== Prss30, Serine protease 30 in Mus musculus [Q9QYZ9] ==

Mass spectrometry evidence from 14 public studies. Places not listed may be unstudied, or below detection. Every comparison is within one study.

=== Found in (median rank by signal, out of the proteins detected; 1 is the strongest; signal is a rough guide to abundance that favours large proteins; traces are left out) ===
• intestinal epithelial cells [no. 1300 of 7300 (1 study)]
• feces (microbial community with Mus musculus) [no. 430 of 750 (1 study)]
• proximal colon [no. 2100 of 5900 (1 study)]
• distal colon [no. 2900 of 6000 (1 study)]
• ileum [no. 2900 of 6100 (1 study)]
• cecum [no. 2500 of 4200 (1 study)]
• colon [no. 3900 of 8200 (4 studies, 2200 to 6500)]
• colon epithelial cells [no. 3300 of 5800 (4 studies, 1700 to 4700)]
• intestine [no. 4600 of 8000 (1 study)]
• large intestine [no. 4400 of 7300 (1 study)]